Streptomyces coelicolor Dehydratase (SCO5074)

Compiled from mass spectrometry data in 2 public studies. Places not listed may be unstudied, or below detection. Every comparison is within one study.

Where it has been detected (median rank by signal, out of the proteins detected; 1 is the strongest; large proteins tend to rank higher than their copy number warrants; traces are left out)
cultured cells — #140 of 2000 (2 studies, 120 to 150)

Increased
Streptomyces coelicolor colonies grown on SFM agar; strain 2H1A vs wild type: 7.3× (n=3)
Streptomyces coelicolor colonies grown on SFM agar; strain 2H1I vs wild type: 7.6× (n=3)
Streptomyces coelicolor colonies grown on SFM agar; strain 8H1B vs wild type: 10× (n=3)
Streptomyces coelicolor colonies grown on SFM agar; strain 9H1A vs wild type: 8.6× (n=3)
Streptomyces coelicolor colonies grown on SFM agar; strain 9H1B vs wild type: 10× (n=3)
Streptomyces coelicolor A3(2) scbA deletion strains grown on solid 79NG medium; atrA overexpression vs empty vector, both in scbA deletion strain, 27 h: 370× (n=3)